**Proteins in a high-molecular-weight glycerol gradient fraction of lysates from human HEK293 cells expressing NOX5 [1-243 of 1216]**

Lysates of human HEK293 cells stably expressing NADPH oxidase 5 (NOX5), a calcium-activated enzyme that makes superoxide, were separated by size on a glycerol gradient. Fraction 22, near the high-molecular-weight end, was analysed by mass spectrometry. The cells had been given vehicle or agents that modulate NOX5, including jasplakinolide, which stabilises actin filaments, and the phorbol ester PMA, which activates protein kinase C, and this profile combines those conditions.

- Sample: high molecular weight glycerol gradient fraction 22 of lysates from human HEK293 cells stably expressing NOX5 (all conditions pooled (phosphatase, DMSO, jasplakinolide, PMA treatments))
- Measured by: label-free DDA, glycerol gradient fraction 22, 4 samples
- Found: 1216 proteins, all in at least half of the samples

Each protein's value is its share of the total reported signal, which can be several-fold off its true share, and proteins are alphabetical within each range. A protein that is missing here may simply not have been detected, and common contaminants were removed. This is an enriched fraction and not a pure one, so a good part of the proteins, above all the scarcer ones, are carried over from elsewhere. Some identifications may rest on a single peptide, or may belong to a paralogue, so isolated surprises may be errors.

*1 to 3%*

| gene | accession | protein name | usual location |
| --- | --- | --- | --- |
| ACTB | P60709 | Actin, cytoplasmic 1 | cytoplasm and cytoskeleton |
| ATP5F1A | P25705 | ATP synthase F(1) complex subunit alpha, mitochondrial | mitochondrion and cell membrane |
| ATP5F1B | P06576 | ATP synthase F(1) complex subunit beta, mitochondrial | mitochondrion |
| CCT2 | P78371 | T-complex protein 1 subunit beta | cytoplasm |
| CCT5 | P48643 | T-complex protein 1 subunit epsilon | cytoplasm and cytoskeleton |
| CCT6A | P40227 | T-complex protein 1 subunit zeta | cytoplasm |
| CCT8 | P50990 | T-complex protein 1 subunit theta | cytoplasm and cytoskeleton |
| EEF1A1 | P68104 | Elongation factor 1-alpha 1 | cytoplasm and nucleus |
| GAPDH | P04406 | Glyceraldehyde-3-phosphate dehydrogenase | cytoplasm and cytosol |
| PSMA1 | P25786 | Proteasome subunit alpha type-1 | cytoplasm and nucleus |
| PSMA3 | P25788 | Proteasome subunit alpha type-3 | cytoplasm and nucleus |
| PSMA4 | P25789 | Proteasome subunit alpha type-4 | cytoplasm and nucleus |
| PSMA5 | P28066 | Proteasome subunit alpha type-5 | cytoplasm and nucleus |
| PSMA6 | P60900 | Proteasome subunit alpha type-6 | cytoplasm and nucleus |
| PSMA7 | O14818 | Proteasome subunit alpha type-7 | cytoplasm and nucleus |
| PSMB1 | P20618 | Proteasome subunit beta type-1 | cytoplasm and nucleus |
| PSMB5 | P28074 | Proteasome subunit beta type-5 | cytoplasm and nucleus |
| PSMB7 | Q99436 | Proteasome subunit beta type-7 | cytoplasm and nucleus |
| PSMC2 | P35998 | 26S proteasome regulatory subunit 7 | cytoplasm |
| PSMD11 | O00231 | 26S proteasome non-ATPase regulatory subunit 11 | nucleus and cytoplasm |
| RPS27A | P62979 | Ubiquitin-ribosomal protein eS31 fusion protein | cytoplasm and nucleus |
| TCP1 | P17987 | T-complex protein 1 subunit alpha | cytoplasm and cytosol |
| TUBB4B | P68371 | Tubulin beta-4B chain | cytoplasm and cytoskeleton |

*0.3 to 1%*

| gene | protein id | protein name | usual location |
| --- | --- | --- | --- |
| ALDOA | P04075 | Fructose-bisphosphate aldolase A | cytoplasm and myofibril |
| ATP1A1 | P05023 | Sodium/potassium-transporting ATPase subunit alpha-1 | cell membrane and basolateral cell membrane |
| CAD | P27708 | Multifunctional protein CAD | cytoplasm and nucleus |
| CCT3 | P49368 | T-complex protein 1 subunit gamma | cytoplasm |
| CCT4 | P50991 | T-complex protein 1 subunit delta | cytoplasm and melanosome |
| CCT7 | Q99832 | T-complex protein 1 subunit eta | cytoplasm |
| DARS1 | P14868 | Aspartate--tRNA ligase, cytoplasmic | cytoplasm and cytosol |
| DLD | P09622 | Dihydrolipoyl dehydrogenase, mitochondrial | mitochondrion and nucleus |
| DLST | P36957 | Dihydrolipoyllysine-residue succinyltransferase component of 2-oxoglutarate dehydrogenase complex, mitochondrial | mitochondrion and nucleus |
| EPRS1 | P07814 | Bifunctional glutamate/proline--tRNA ligase | cytoplasm and cytosol |
| FLNA | P21333 | Filamin-A | cytoplasm and cell cortex |
| HNRNPA1 | P09651 | Heterogeneous nuclear ribonucleoprotein A1 | nucleus and cytoplasm |
| HNRNPA2B1 | P22626 | Heterogeneous nuclear ribonucleoproteins A2/B1 | nucleus and nucleoplasm |
| HNRNPD | Q14103 | Heterogeneous nuclear ribonucleoprotein D0 | nucleus and cytoplasm |
| HNRNPK | P61978 | Heterogeneous nuclear ribonucleoprotein K | cytoplasm and nucleus |
| HNRNPU | Q00839 | Heterogeneous nuclear ribonucleoprotein U | nucleus and chromosome |
| HSPA1B | P0DMV9 | Heat shock 70 kDa protein 1B | cytoplasm and cytoskeleton |
| HSPA8 | P11142 | Heat shock cognate 71 kDa protein | cytoplasm and melanosome |
| KARS1 | Q15046 | Lysine--tRNA ligase | cytoplasm and cytosol |
| MDH2 | P40926 | Malate dehydrogenase, mitochondrial | mitochondrion |
| NCL | P19338 | Nucleolin | nucleus and nucleolus |
| PABPC1 | P11940 | Polyadenylate-binding protein 1 | cytoplasm and stress granule |
| PSMA2 | P25787 | Proteasome subunit alpha type-2 | cytoplasm and nucleus |
| PSMB2 | P49721 | Proteasome subunit beta type-2 | cytoplasm and nucleus |
| PSMB3 | P49720 | Proteasome subunit beta type-3 | cytoplasm and nucleus |
| PSMB4 | P28070 | Proteasome subunit beta type-4 | cytoplasm and nucleus |
| PSMB6 | P28072 | Proteasome subunit beta type-6 | cytoplasm and nucleus |
| PSMC1 | P62191 | 26S proteasome regulatory subunit 4 | cytoplasm and nucleus |
| PSMC3 | P17980 | 26S proteasome regulatory subunit 6A | cytoplasm and nucleus |
| PSMC4 | P43686 | 26S proteasome regulatory subunit 6B | cytoplasm and nucleus |
| PSMC5 | P62195 | 26S proteasome regulatory subunit 8 | cytoplasm and nucleus |
| PSMC6 | P62333 | 26S proteasome regulatory subunit 10B | cytoplasm and nucleus |
| PSMD1 | Q99460 | 26S proteasome non-ATPase regulatory subunit 1 |  |
| PSMD13 | Q9UNM6 | 26S proteasome non-ATPase regulatory subunit 13 |  |
| PSMD14 | O00487 | 26S proteasome non-ATPase regulatory subunit 14 |  |
| PSMD2 | Q13200 | 26S proteasome non-ATPase regulatory subunit 2 |  |
| PSMD3 | O43242 | 26S proteasome non-ATPase regulatory subunit 3 |  |
| PSMD4 | P55036 | 26S proteasome non-ATPase regulatory subunit 4 |  |
| PSMD6 | Q15008 | 26S proteasome non-ATPase regulatory subunit 6 |  |
| PSMD7 | P51665 | 26S proteasome non-ATPase regulatory subunit 7 |  |
| PSMD8 | P48556 | 26S proteasome non-ATPase regulatory subunit 8 |  |
| RACK1 | P63244 | Small ribosomal subunit protein RACK1 | cell membrane and cytoplasm |
| RPN1 | P04843 | Dolichyl-diphosphooligosaccharide--protein glycosyltransferase subunit 1 | endoplasmic reticulum and melanosome |
| RPS12 | P25398 | Small ribosomal subunit protein eS12 | cytoplasm and nucleus |
| RPS19 | P39019 | Small ribosomal subunit protein eS19 | cytoplasm and nucleus |
| RPS2 | P15880 | Small ribosomal subunit protein uS5 | cytoplasm and nucleus |
| RPS20 | P60866 | Small ribosomal subunit protein uS10 | cytoplasm |
| RPS25 | P62851 | Small ribosomal subunit protein eS25 | cytoplasm |
| RPS3 | P23396 | Small ribosomal subunit protein uS3 | cytoplasm and nucleus |
| RPSA | P08865 | Small ribosomal subunit protein uS2 | cell membrane and cytoplasm |
| TUBB | P07437 | Tubulin beta chain | cytoplasm and cytoskeleton |
| TXNL1 | O43396 | Thioredoxin-like protein 1 | cytoplasm and nucleus |
| VIM | P08670 | Vimentin | cytoplasm and cytoskeleton |
| YBX1 | P67809 | Y-box-binding protein 1 | cytoplasm and nucleus |

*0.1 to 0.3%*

| gene name | protein id | description | usual location |
| --- | --- | --- | --- |
| ACTBL2 | Q562R1 | Beta-actin-like protein 2 | cytoplasm and cytoskeleton |
| ANXA2 | P07355 | Annexin A2 | secreted and extracellular space |
| ATP2A2 | P16615 | Sarcoplasmic/endoplasmic reticulum calcium ATPase 2 | endoplasmic reticulum and sarcoplasmic reticulum membrane |
| ATP5F1C | P36542 | ATP synthase F(1) complex subunit gamma, mitochondrial | mitochondrion |
| ATP5F1D | P30049 | ATP synthase F(1) complex subunit delta, mitochondrial | mitochondrion |
| ATP5ME | P56385 | ATP synthase F(0) complex subunit e, mitochondrial | mitochondrion |
| ATP5PB | P24539 | ATP synthase peripheral stalk subunit b, mitochondrial | mitochondrion |
| ATP5PD | O75947 | ATP synthase peripheral stalk subunit d, mitochondrial | mitochondrion |
| ATP5PF | P18859 | ATP synthase peripheral stalk subunit F6, mitochondrial | mitochondrion |
| ATP5PO | P48047 | ATP synthase peripheral stalk subunit OSCP, mitochondrial | mitochondrion |
| BCAP31 | P51572 | B-cell receptor-associated protein 31 | endoplasmic reticulum |
| BSG | P35613 | Basigin | melanosome and cell membrane |
| CAND1 | Q86VP6 | Cullin-associated NEDD8-dissociated protein 1 | cytoplasm and nucleus |
| CANX | P27824 | Calnexin | endoplasmic reticulum and mitochondrion |
| CCAR2 | Q8N163 | Cell cycle and apoptosis regulator protein 2 | nucleus and cytoplasm |
| CKAP4 | Q07065 | Cytoskeleton-associated protein 4 | endoplasmic reticulum and cell membrane |
| COX5B | P10606 | Cytochrome c oxidase subunit 5B, mitochondrial | mitochondrion |
| CSE1L | P55060 | Exportin-2 | cytoplasm and nucleus |
| DDOST | P39656 | Dolichyl-diphosphooligosaccharide--protein glycosyltransferase 48 kDa subunit | endoplasmic reticulum |
| DDX5 | P17844 | Probable ATP-dependent RNA helicase DDX5 | nucleus and nucleolus |
| DNAJA1 | P31689 | DnaJ homolog subfamily A member 1 | membrane and cytoplasm |
| DYNC1H1 | Q14204 | Cytoplasmic dynein 1 heavy chain 1 | cytoplasm and cytoskeleton |
| EEF1B2 | P24534 | Elongation factor 1-beta |  |
| EEF2 | P13639 | Elongation factor 2 | cytoplasm and nucleus |
| EIF3A | Q14152 | Eukaryotic translation initiation factor 3 subunit A | cytoplasm |
| EIF3B | P55884 | Eukaryotic translation initiation factor 3 subunit B | cytoplasm and stress granule |
| EIF3CL | B5ME19 | Eukaryotic translation initiation factor 3 subunit C-like protein | cytoplasm |
| EIF3I | Q13347 | Eukaryotic translation initiation factor 3 subunit I | cytoplasm |
| EIF3L | Q9Y262 | Eukaryotic translation initiation factor 3 subunit L | cytoplasm |
| ENO1 | P06733 | Alpha-enolase | cytoplasm and cell membrane |
| EZR | P15311 | Ezrin | apical cell membrane and cell projection |
| FASN | P49327 | Fatty acid synthase | cytoplasm and melanosome |
| FUBP1 | Q96AE4 | Far upstream element-binding protein 1 | nucleus |
| HADHA | P40939 | Trifunctional enzyme subunit alpha, mitochondrial | mitochondrion |
| HNRNPAB | Q99729 | Heterogeneous nuclear ribonucleoprotein A/B | nucleus and cytoplasm |
| HNRNPC | P07910 | Heterogeneous nuclear ribonucleoproteins C1/C2 | nucleus |
| HSP90AB1 | P08238 | Heat shock protein HSP 90-beta | cytoplasm and melanosome |
| HSPA5 | P11021 | Endoplasmic reticulum chaperone BiP | endoplasmic reticulum and melanosome |
| HSPD1 | P10809 | 60 kDa heat shock protein, mitochondrial | mitochondrion |
| IARS1 | P41252 | Isoleucine--tRNA ligase, cytoplasmic | cytoplasm and cytosol |
| ILF3 | Q12906 | Interleukin enhancer-binding factor 3 | nucleus and nucleolus |
| KPNB1 | Q14974 | Importin subunit beta-1 | cytoplasm and nucleus |
| LMAN2 | Q12907 | Vesicular integral-membrane protein VIP36 | endoplasmic reticulum and Golgi |
| MARS1 | P56192 | Methionine--tRNA ligase, cytoplasmic | cytoplasm and cytosol |
| MYL6 | P60660 | Myosin light polypeptide 6 |  |
| NDUFAF3 | Q9BU61 | NADH dehydrogenase [ubiquinone] 1 alpha subcomplex assembly factor 3 | nucleus and mitochondrion |
| NOX5 | Q96PH1 | NADPH oxidase 5 | endoplasmic reticulum and cell membrane |
| OGDH | Q02218 | 2-oxoglutarate dehydrogenase complex component E1 | mitochondrion and nucleus |
| PA2G4 | Q9UQ80 | Proliferation-associated protein 2G4 | cytoplasm and nucleus |
| PAXX | Q9BUH6 | Protein PAXX | nucleus and chromosome |
| PGRMC1 | O00264 | Membrane-associated progesterone receptor component 1 | microsome membrane and smooth endoplasmic reticulum membrane |
| POTEJ | P0CG39 | POTE ankyrin domain family member J |  |
| PPIB | P23284 | Peptidyl-prolyl cis-trans isomerase B | virion and endoplasmic reticulum |
| PRDX1 | Q06830 | Peroxiredoxin-1 | cytoplasm and melanosome |
| PSMD12 | O00232 | 26S proteasome non-ATPase regulatory subunit 12 |  |
| PSME1 | Q06323 | Proteasome activator complex subunit 1 |  |
| QARS1 | P47897 | Glutamine--tRNA ligase | cytoplasm and cytosol |
| RARS1 | P54136 | Arginine--tRNA ligase, cytoplasmic | cytoplasm and cytosol |
| RPL23A | P62750 | Large ribosomal subunit protein uL23 | cytoplasm and nucleus |
| RPL31 | P62899 | Large ribosomal subunit protein eL31 | cytoplasm |
| RPL5 | P46777 | Large ribosomal subunit protein uL18 | cytoplasm and nucleus |
| RPL6 | Q02878 | Large ribosomal subunit protein eL6 | cytoplasm and cytosol |
| RPL7 | P18124 | Large ribosomal subunit protein uL30 | cytoplasm |
| RPLP2 | P05387 | Large ribosomal subunit protein P2 |  |
| RPN2 | P04844 | Dolichyl-diphosphooligosaccharide--protein glycosyltransferase subunit 2 | endoplasmic reticulum |
| RPS10 | P46783 | Small ribosomal subunit protein eS10 | cytoplasm and nucleus |
| RPS16 | P62249 | Small ribosomal subunit protein uS9 | cytoplasm and nucleus |
| RPS17 | P08708 | Small ribosomal subunit protein eS17 | cytoplasm and nucleus |
| RPS18 | P62269 | Small ribosomal subunit protein uS13 | cytoplasm |
| RPS21 | P63220 | Small ribosomal subunit protein eS21 | cytoplasm and cytosol |
| RPS28 | P62857 | Small ribosomal subunit protein eS28 | cytoplasm and cytosol |
| RPS3A | P61247 | Small ribosomal subunit protein eS1 | cytoplasm and nucleus |
| RPS8 | P62241 | Small ribosomal subunit protein eS8 | cytoplasm and membrane |
| RPS9 | P46781 | Small ribosomal subunit protein uS4 | cytoplasm and nucleus |
| SERBP1 | Q8NC51 | SERPINE1 mRNA-binding protein 1 | cytoplasm and nucleus |
| SHMT2 | P34897 | Serine hydroxymethyltransferase, mitochondrial | mitochondrion and cytoplasm |
| SLC25A5 | P05141 | ADP/ATP translocase 2 | mitochondrion and membrane |
| SSBP1 | Q04837 | Single-stranded DNA-binding protein, mitochondrial | mitochondrion |
| SYNCRIP | O60506 | Heterogeneous nuclear ribonucleoprotein Q | cytoplasm and microsome |
| TMED10 | P49755 | Transmembrane emp24 domain-containing protein 10 | endoplasmic reticulum and Golgi |
| TMED4 | Q7Z7H5 | Transmembrane emp24 domain-containing protein 4 | endoplasmic reticulum |
| TMED7 | Q9Y3B3 | Transmembrane emp24 domain-containing protein 7 | endoplasmic reticulum and Golgi |
| TMED9 | Q9BVK6 | Transmembrane emp24 domain-containing protein 9 | endoplasmic reticulum and Golgi |
| TUBA4A | P68366 | Tubulin alpha-4A chain | cytoplasm and cytoskeleton |
| TUBB2B | Q9BVA1 | Tubulin beta-2B chain | cytoplasm and cytoskeleton |
| UCHL5 | Q9Y5K5 | Ubiquitin carboxyl-terminal hydrolase isozyme L5 | cytoplasm and nucleus |
| USP14 | P54578 | Ubiquitin carboxyl-terminal hydrolase 14 | cytoplasm and cell membrane |
| VCP | P55072 | Transitional endoplasmic reticulum ATPase | cytoplasm and cytosol |
| XRCC5 | P13010 | X-ray repair cross-complementing protein 5 | nucleus and nucleolus |
| XRCC6 | P12956 | X-ray repair cross-complementing protein 6 | nucleus and chromosome |

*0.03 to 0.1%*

| gene | accession | description | usual location |
| --- | --- | --- | --- |
| ADRM1 | Q16186 | Proteasomal ubiquitin receptor ADRM1 | cytoplasm and nucleus |
| AIFM1 | O95831 | Apoptosis-inducing factor 1, mitochondrial | mitochondrion and cytoplasm |
| AIMP1 | Q12904 | Aminoacyl tRNA synthase complex-interacting multifunctional protein 1 | nucleus and cytoplasm |
| AIMP2 | Q13155 | Aminoacyl tRNA synthase complex-interacting multifunctional protein 2 | cytoplasm and cytosol |
| ALYREF | Q86V81 | THO complex subunit 4 | nucleus and cytoplasm |
| ATP1B3 | P54709 | Sodium/potassium-transporting ATPase subunit beta-3 | apical cell membrane and basolateral cell membrane |
| ATP5MG | O75964 | ATP synthase F(0) complex subunit g, mitochondrial | mitochondrion |
| BAG2 | O95816 | BAG family molecular chaperone regulator 2 |  |
| CDK1 | P06493 | Cyclin-dependent kinase 1 | nucleus and cytoplasm |
| CLTC | Q00610 | Clathrin heavy chain 1 | cytoplasmic vesicle membrane and membrane |
| COPA | P53621 | Coatomer subunit alpha | cytoplasm and Golgi |
| COPB2 | P35606 | Coatomer subunit beta' | cytoplasm and cytosol |
| COX4I1 | P13073 | Cytochrome c oxidase subunit 4 isoform 1, mitochondrial | mitochondrion |
| COX5A | P20674 | Cytochrome c oxidase subunit 5A, mitochondrial | mitochondrion |
| DAP3 | P51398 | Small ribosomal subunit protein mS29 | mitochondrion |
| DCTN2 | Q13561 | Dynactin subunit 2 | cytoplasm and cytoskeleton |
| DHX9 | Q08211 | ATP-dependent RNA helicase A | nucleus and nucleoplasm |
| DNAJA2 | O60884 | DnaJ homolog subfamily A member 2 | membrane |
| EEF1D | P29692 | Elongation factor 1-delta | nucleus |
| EEF1E1 | O43324 | Eukaryotic translation elongation factor 1 epsilon-1 | cytoplasm and cytosol |
| EEF1G | P26641 | Elongation factor 1-gamma |  |
| EIF3D | O15371 | Eukaryotic translation initiation factor 3 subunit D | cytoplasm |
| EIF3E | P60228 | Eukaryotic translation initiation factor 3 subunit E | cytoplasm and nucleus |
| EIF3F | O00303 | Eukaryotic translation initiation factor 3 subunit F | cytoplasm |
| EIF3G | O75821 | Eukaryotic translation initiation factor 3 subunit G | cytoplasm and nucleus |
| EIF3J | O75822 | Eukaryotic translation initiation factor 3 subunit J | cytoplasm |
| FUS | P35637 | RNA-binding protein FUS | nucleus |
| G3BP1 | Q13283 | Ras GTPase-activating protein-binding protein 1 | cytoplasm and cytosol |
| HADHB | P55084 | Trifunctional enzyme subunit beta, mitochondrial | mitochondrion and endoplasmic reticulum |
| HMGB3 | O15347 | High mobility group protein B3 | nucleus and chromosome |
| HNRNPA3 | P51991 | Heterogeneous nuclear ribonucleoprotein A3 | nucleus |
| HNRNPL | P14866 | Heterogeneous nuclear ribonucleoprotein L | nucleus and nucleoplasm |
| HSPE1 | P61604 | 10 kDa heat shock protein, mitochondrial | mitochondrion |
| IGF2BP1 | Q9NZI8 | Insulin-like growth factor 2 mRNA-binding protein 1 | nucleus and cytoplasm |
| ILF2 | Q12905 | Interleukin enhancer-binding factor 2 | nucleus and nucleolus |
| KGD4 | P82909 | Alpha-ketoglutarate dehydrogenase component 4 | mitochondrion |
| KHSRP | Q92945 | Far upstream element-binding protein 2 | nucleus and cytoplasm |
| KRT8 | P05787 | Keratin, type II cytoskeletal 8 | cytoplasm and nucleus |
| LARS1 | Q9P2J5 | Leucine--tRNA ligase, cytoplasmic | cytoplasm |
| LDHB | P07195 | L-lactate dehydrogenase B chain | cytoplasm and mitochondrion |
| MRPS23 | Q9Y3D9 | Small ribosomal subunit protein mS23 | mitochondrion |
| MRPS9 | P82933 | Small ribosomal subunit protein uS9m | mitochondrion |
| MTHFD1 | P11586 | C-1-tetrahydrofolate synthase, cytoplasmic | cytoplasm |
| MYH9 | P35579 | Myosin-9 | cytoplasm and cytoskeleton |
| NAP1L1 | P55209 | Nucleosome assembly protein 1-like 1 | nucleus and melanosome |
| PABPC4 | Q13310 | Polyadenylate-binding protein 4 | cytoplasm |
| PCBP2 | Q15366 | Poly(rC)-binding protein 2 | nucleus and cytoplasm |
| PDAP1 | Q13442 | 28 kDa heat- and acid-stable phosphoprotein |  |
| PDHA1 | P08559 | Pyruvate dehydrogenase E1 component subunit alpha, somatic form, mitochondrial | mitochondrion |
| PDHB | P11177 | Pyruvate dehydrogenase E1 component subunit beta, mitochondrial | mitochondrion |
| PHB1 | P35232 | Prohibitin 1 | mitochondrion and nucleus |
| PHGDH | O43175 | D-3-phosphoglycerate dehydrogenase |  |
| PKM | P14618 | Pyruvate kinase PKM | cytoplasm and nucleus |
| PSMG1 | O95456 | Proteasome assembly chaperone 1 | cytoplasm and endoplasmic reticulum |
| PTBP1 | P26599 | Polypyrimidine tract-binding protein 1 | nucleus |
| QKI | Q96PU8 | KH domain-containing RNA-binding protein QKI | nucleus and cytoplasm |
| RAB7A | P51149 | Ras-related protein Rab-7a | cytoplasmic vesicle and phagosome membrane |
| RPL11 | P62913 | Large ribosomal subunit protein uL5 | nucleus and nucleolus |
| RPL22 | P35268 | Large ribosomal subunit protein eL22 | cytoplasm |
| RPL26 | P61254 | Large ribosomal subunit protein uL24 | cytoplasm |
| RPL3 | P39023 | Large ribosomal subunit protein uL3 | nucleus and nucleolus |
| RPL4 | P36578 | Large ribosomal subunit protein uL4 | cytoplasm |
| RPL7A | P62424 | Large ribosomal subunit protein eL8 | cytoplasm |
| RPS14 | P62263 | Small ribosomal subunit protein uS11 | cytoplasm and nucleus |
| RPS4X | P62701 | Small ribosomal subunit protein eS4, X isoform | cytoplasm and nucleus |
| RPS5 | P46782 | Small ribosomal subunit protein uS7 | cytoplasm and nucleus |
| SEC22B | O75396 | Vesicle-trafficking protein SEC22b | endoplasmic reticulum and Golgi |
| SF3B1 | O75533 | Splicing factor 3B subunit 1 | nucleus |
| SND1 | Q7KZF4 | Staphylococcal nuclease domain-containing protein 1 | cytoplasm and nucleus |
| SPTAN1 | Q13813 | Spectrin alpha chain, non-erythrocytic 1 | cytoplasm and cytoskeleton |
| TFRC | P02786 | Transferrin receptor protein 1 | cell membrane and melanosome |
| TMED2 | Q15363 | Transmembrane emp24 domain-containing protein 2 | cytoplasmic vesicle membrane and cytoplasmic vesicle |
| TRIM28 | Q13263 | Transcription intermediary factor 1-beta | nucleus |
| UBR5 | O95071 | E3 ubiquitin-protein ligase UBR5 | nucleus and cytoplasm |
| VDAC1 | P21796 | Non-selective voltage-gated ion channel VDAC1 | mitochondrion and cell membrane |
| YBX3 | P16989 | Y-box-binding protein 3 | cytoplasm and nucleus |

The top of the list is dominated by subunits of very large assemblies: the 20S proteasome core and the 26S regulatory particle, and the eight subunits of the CCT/TRiC chaperonin. Components of the 2-oxoglutarate dehydrogenase complex (DLST, DLD) and of mitochondrial ATP synthase also rank high. This is a size-selected fraction, so it reflects what sediments with megadalton-scale complexes rather than the cell's overall protein content.